== Protein abundance in untreated human OVCAR-8 ovarian cancer cells [1-200 of 6631] ==

OVCAR-8 is a human ovarian carcinoma cell line described as high-grade serous, widely used in drug-response studies. Whole-cell lysates of untreated cultures were digested and measured with isobaric-tag proteomics, and they served as the control for a brigatinib treatment experiment.

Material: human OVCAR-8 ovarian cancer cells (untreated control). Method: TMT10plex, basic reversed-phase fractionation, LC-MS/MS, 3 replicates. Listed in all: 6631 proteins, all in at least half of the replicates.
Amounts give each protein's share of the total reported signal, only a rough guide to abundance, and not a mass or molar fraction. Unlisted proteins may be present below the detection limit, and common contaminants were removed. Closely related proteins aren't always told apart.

rank	gene	name	abundance (%)
1	AHNAK	Neuroblast differentiation-associated protein AHNAK	0.84
2	ACTB	Actin, cytoplasmic 1	0.75
3	EEF1A1P5/EEF1A1	Putative elongation factor 1-alpha-like 3	0.59
4	HSP90AA1	Heat shock protein HSP 90-alpha	0.54
5	ENO1	Alpha-enolase	0.5
6	PKM/PKLR	Pyruvate kinase PKM	0.45
7	PLEC	Plectin	0.43
8	TUBA1C	Tubulin alpha-1C chain	0.42
9	FLNB	Filamin-B	0.4
10	HSPA8	Heat shock cognate 71 kDa protein	0.35
11	TPI1	Triosephosphate isomerase	0.35
12	HSP90B1	Endoplasmin	0.31
13	FLNA	Filamin-A	0.31
14	NPM1	Nucleophosmin	0.3
15	ANXA2P2/ANXA2	Putative annexin A2-like protein	0.29
16	DYNC1H1	Cytoplasmic dynein 1 heavy chain 1	0.29
17	KRT18	Keratin, type I cytoskeletal 18	0.28
18	TUBB4B	Tubulin beta-4B chain	0.28
19	EEF2	Elongation factor 2	0.27
20	HSPD1	60 kDa heat shock protein, mitochondrial	0.26
21	DSP	Desmoplakin	0.26
22	HSPA5	Endoplasmic reticulum chaperone BiP	0.24
23	HSPA1A/HSPA1B	Heat shock 70 kDa protein 1A	0.24
24	IPO5	Importin-5	0.24
25	GSTP1	Glutathione S-transferase P	0.23
26	ACTN4	Alpha-actinin-4	0.23
27	EZR	Ezrin	0.22
28	AKAP12	A-kinase anchor protein 12	0.22
29	ACTN1	Alpha-actinin-1	0.21
30	DST	Dystonin	0.21
31	PRKDC	DNA-dependent protein kinase catalytic subunit	0.2
32	FASN	Fatty acid synthase	0.2
33	CLTC	Clathrin heavy chain 1	0.19
34	VCL	Vinculin	0.19
35	NCL	Nucleolin	0.19
36	CALR	Calreticulin	0.19
37	PDIA3	Protein disulfide-isomerase A3	0.18
38	IQGAP1	Ras GTPase-activating-like protein IQGAP1	0.18
39	SPTAN1	Spectrin alpha chain, non-erythrocytic 1	0.18
40	LRPPRC/PNPLA8	Leucine-rich PPR motif-containing protein, mitochondrial	0.18
41	CFL1	Cofilin-1	0.18
42	PPME1	Protein phosphatase methylesterase 1	0.18
43	HNRNPA2B1	Heterogeneous nuclear ribonucleoproteins A2/B1	0.17
44	TLN1	Talin-1	0.16
45	ANXA5	Annexin A5	0.16
46	HNRNPU	Heterogeneous nuclear ribonucleoprotein U	0.16
47	YWHAZ	14-3-3 protein zeta/delta	0.16
48	PARP1	Poly [ADP-ribose] polymerase 1	0.16
49	CCT5	T-complex protein 1 subunit epsilon	0.16
50	HSPA4	Heat shock 70 kDa protein 4	0.15
51	SPTBN1/SPTB	Spectrin beta chain, non-erythrocytic 1	0.15
52	RNASEL/RANBP2	2-5A-dependent ribonuclease	0.15
53	MKI67	Proliferation marker protein Ki-67	0.15
54	LDHB	L-lactate dehydrogenase B chain	0.15
55	HNRNPM	Heterogeneous nuclear ribonucleoprotein M	0.15
56	PFN1	Profilin-1	0.15
57	CORO1C/CORO6	Coronin-1C	0.15
58	LDHAL6A/LDHA	L-lactate dehydrogenase A-like 6A	0.15
59	UBA1	Ubiquitin-like modifier-activating enzyme 1	0.14
60	HSP90AB1/HSP90AB3P	Heat shock protein HSP 90-beta	0.14
61	SNRNP200	U5 small nuclear ribonucleoprotein 200 kDa helicase	0.14
62	LMNA	Prelamin-A/C	0.14
63	CANX	Calnexin	0.14
64	VCP	Transitional endoplasmic reticulum ATPase	0.14
65	MYOF	Myoferlin	0.14
66	HSPH1	Heat shock protein 105 kDa	0.14
67	H4C1	Histone H4	0.14
68	HNRNPK	Heterogeneous nuclear ribonucleoprotein K	0.14
69	TPR	Nucleoprotein TPR	0.13
70	GCN1	Stalled ribosome sensor GCN1	0.13
71	P4HB	Protein disulfide-isomerase	0.13
72	PABPC5/PABPC1/PABPC3/…	Polyadenylate-binding protein 5	0.13
73	PGK1	Phosphoglycerate kinase 1	0.13
74	RPSA	Small ribosomal subunit protein uS2	0.13
75	CALU	Calumenin	0.13
76	H1-4/H1-1/H1-6	Histone H1.4	0.13
77	NME2	Nucleoside diphosphate kinase B	0.13
78	CKAP5	Cytoskeleton-associated protein 5	0.13
79	YWHAE	14-3-3 protein epsilon	0.13
80	MAP1B	Microtubule-associated protein 1B	0.13
81	PA2G4	Proliferation-associated protein 2G4	0.12
82	XRCC5	X-ray repair cross-complementing protein 5	0.12
83	HNRNPD	Heterogeneous nuclear ribonucleoprotein D0	0.12
84	DHX9	ATP-dependent RNA helicase A	0.12
85	XRCC6	X-ray repair cross-complementing protein 6	0.12
86	HSPA9	Stress-70 protein, mitochondrial	0.12
87	PDIA4	Protein disulfide-isomerase A4	0.12
88	UBR4	E3 ubiquitin-protein ligase UBR4	0.12
89	GDI2	Rab GDP dissociation inhibitor beta	0.12
90	MYO1C	Unconventional myosin-Ic	0.12
91	RPL10/RPL10L	Large ribosomal subunit protein uL16	0.12
92	SYNCRIP	Heterogeneous nuclear ribonucleoprotein Q	0.12
93	EIF3A	Eukaryotic translation initiation factor 3 subunit A	0.11
94	NUMA1	Nuclear mitotic apparatus protein 1	0.11
95	RPS4Y2/RPS4X/RPS4Y1	Small ribosomal subunit protein eS4, Y isoform 2	0.11
96	FKBP4	Peptidyl-prolyl cis-trans isomerase FKBP4	0.11
97	NUP93	Nuclear pore complex protein Nup93	0.11
98	DDX21	Nucleolar RNA helicase 2	0.11
99	CCT8	T-complex protein 1 subunit theta	0.11
100	EIF4A1	Eukaryotic initiation factor 4A-I	0.11
101	NAP1L1	Nucleosome assembly protein 1-like 1	0.11
102	HSPB1	Heat shock protein beta-1	0.11
103	MAP4	Microtubule-associated protein 4	0.11
104	PAICS	Bifunctional phosphoribosylaminoimidazole carboxylase/phosphoribosylaminoimidazole succinocarboxamide synthetase	0.11
105	ACLY	ATP-citrate synthase	0.11
106	TXN	Thioredoxin	0.11
107	IMPDH2	Inosine-5'-monophosphate dehydrogenase 2	0.1
108	BASP1	Brain acid soluble protein 1	0.1
109	NUDC	Nuclear migration protein nudC	0.1
110	KTN1	Kinectin	0.1
111	MYH10	Myosin-10	0.1
112	MDN1	Midasin	0.1
113	RPS2	Small ribosomal subunit protein uS5	0.1
114	EPRS1	Bifunctional glutamate/proline--tRNA ligase	0.1
115	STIP1	Stress-induced-phosphoprotein 1	0.1
116	SERPINH1	Serpin H1	0.1
117	CCT3	T-complex protein 1 subunit gamma	0.1
118	PRDX1	Peroxiredoxin-1	0.1
119	KPNB1	Importin subunit beta-1	0.1
120	PFKP	ATP-dependent 6-phosphofructokinase, platelet type	0.1
121	CSE1L	Exportin-2	0.099
122	PRPF8	Pre-mRNA-processing-splicing factor 8	0.099
123	HNRNPCL3/RALYL/HNRNPCL4/…	Heterogeneous nuclear ribonucleoprotein C-like 3	0.099
124	RPL4	Large ribosomal subunit protein uL4	0.098
125	ANXA1	Annexin A1	0.098
126	HNRNPA1	Heterogeneous nuclear ribonucleoprotein A1	0.098
127	ANXA6	Annexin A6	0.097
128	EIF4G1	Eukaryotic translation initiation factor 4 gamma 1	0.097
129	TGM2/TGM4	Protein-glutamine gamma-glutamyltransferase 2	0.097
130	UCHL1	Ubiquitin carboxyl-terminal hydrolase isozyme L1	0.096
131	EIF5B	Eukaryotic translation initiation factor 5B	0.096
132	RAN	GTP-binding nuclear protein Ran	0.096
133	DDB1	DNA damage-binding protein 1	0.096
134	FSCN1	Fascin	0.095
135	EEF1D	Elongation factor 1-delta	0.095
136	KIF5B	Kinesin-1 heavy chain	0.095
137	RRBP1	Ribosome-binding protein 1	0.094
138	CCN1/CCN6	CCN family member 1	0.094
139	SMC3	Structural maintenance of chromosomes protein 3	0.093
140	LGALS1	Galectin-1	0.093
141	NAA15	N-alpha-acetyltransferase 15, NatA auxiliary subunit	0.092
142	NONO	Non-POU domain-containing octamer-binding protein	0.092
143	ILF2	Interleukin enhancer-binding factor 2	0.091
144	TKT	Transketolase	0.091
145	ACTR3C/ACTR3	Actin-related protein 3C	0.091
146	RPS27A	Ubiquitin-ribosomal protein eS31 fusion protein	0.091
147	MCM4	DNA replication licensing factor MCM4	0.09
148	EIF3G	Eukaryotic translation initiation factor 3 subunit G	0.09
149	SFN	14-3-3 protein sigma	0.09
150	GOLGB1	Golgin subfamily B member 1	0.09
151	DIAPH1	Protein diaphanous homolog 1	0.09
152	EEF1G	Elongation factor 1-gamma	0.09
153	ILF3	Interleukin enhancer-binding factor 3	0.088
154	LMNB1	Lamin-B1	0.088
155	TUFM	Elongation factor Tu, mitochondrial	0.088
156	DEK	Protein DEK	0.088
157	CCT7	T-complex protein 1 subunit eta	0.087
158	TAGLN2	Transgelin-2	0.087
159	RBMXL3/RBMX	RNA-binding motif protein, X-linked-like-3	0.087
160	PGAM1/PGAM4/PGAM2	Phosphoglycerate mutase 1	0.086
161	TRIM28	Transcription intermediary factor 1-beta	0.086
162	HADHA	Trifunctional enzyme subunit alpha, mitochondrial	0.085
163	PPIAL4C/PPIA/PPIAL4D/…	Peptidyl-prolyl cis-trans isomerase A-like 4C	0.085
164	DNMT1	DNA (cytosine-5)-methyltransferase 1	0.085
165	H3-4/H3-5/H3C1	Histone H3.1t	0.085
166	MCM2	DNA replication licensing factor MCM2	0.085
167	DDX5	Probable ATP-dependent RNA helicase DDX5	0.083
168	PPIB	Peptidyl-prolyl cis-trans isomerase B	0.083
169	NES	Nestin	0.083
170	FABP5P3/FABP5	Putative fatty acid-binding protein 5-like protein 3	0.083
171	LIMA1	LIM domain and actin-binding protein 1	0.083
172	RPS3	Small ribosomal subunit protein uS3	0.083
173	CTNNA1/CTNNA2/CTNNA3	Catenin alpha-1	0.082
174	CCT2	T-complex protein 1 subunit beta	0.082
175	CHD4	Chromodomain-helicase-DNA-binding protein 4	0.082
176	VDAC2	Non-selective voltage-gated ion channel VDAC2	0.082
177	HUWE1	E3 ubiquitin-protein ligase HUWE1	0.081
178	TARS1/TARS3	Threonine--tRNA ligase 1, cytoplasmic	0.08
179	NASP	Nuclear autoantigenic sperm protein	0.08
180	HMGB1P1/HMGB1	High mobility group protein B1-like 1	0.08
181	PYGL	Glycogen phosphorylase, liver form	0.08
182	PDCD6IP	Programmed cell death 6-interacting protein	0.079
183	ATP5F1B	ATP synthase F(1) complex subunit beta, mitochondrial	0.079
184	G3BP1	Ras GTPase-activating protein-binding protein 1	0.079
185	COPA	Coatomer subunit alpha	0.078
186	LARS1	Leucine--tRNA ligase, cytoplasmic	0.078
187	RPL15	Large ribosomal subunit protein eL15	0.078
188	GANAB	Neutral alpha-glucosidase AB	0.077
189	RPS8	Small ribosomal subunit protein eS8	0.077
190	HYOU1	Hypoxia up-regulated protein 1	0.077
191	FN1	Fibronectin	0.076
192	CHORDC1	Cysteine and histidine-rich domain-containing protein 1	0.076
193	PCBP1	Poly(rC)-binding protein 1	0.076
194	USP5	Ubiquitin carboxyl-terminal hydrolase 5	0.076
195	ACTC1/ACTA1/ACTA2/…	Actin, alpha cardiac muscle 1	0.075
196	TOP2A	DNA topoisomerase 2-alpha	0.075
197	CKB	Creatine kinase B-type	0.075
198	PCNA	Proliferating cell nuclear antigen	0.074
199	HDLBP	Vigilin	0.074
200	CCT4	T-complex protein 1 subunit delta	0.074

The top of the list is made up of cytoskeletal and scaffold proteins (AHNAK, actin, filamins, plectin, tubulins), glycolytic enzymes (enolase, pyruvate kinase, triosephosphate isomerase) and chaperones, which is expected for cultured cells, along with the epithelial markers keratin 18 and desmoplakin. Some rows cover several genes that share peptides, and the first name given may not be the protein actually measured. The putative elongation factor 1-alpha-like 3 and putative annexin A2-like rows most likely stand for EEF1A1 and annexin A2.